## Fndc3c1 – Fibronectin type III domain containing protein 3C1, Mus musculus

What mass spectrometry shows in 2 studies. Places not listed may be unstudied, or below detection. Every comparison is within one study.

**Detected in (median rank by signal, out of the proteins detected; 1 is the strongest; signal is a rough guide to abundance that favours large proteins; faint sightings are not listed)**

  somites — #4100 of 7500 (1 study)
  anterior presomitic mesoderm — #4300 of 7500 (1 study)
  posterior presomitic mesoderm — #4700 of 7400 (1 study)

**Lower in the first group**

  Ndufs4 knockout vs non-targeting control, in allograft tumors of mouse melanoma cells grown in C57BL/6 mice: 1.3-fold (n=4)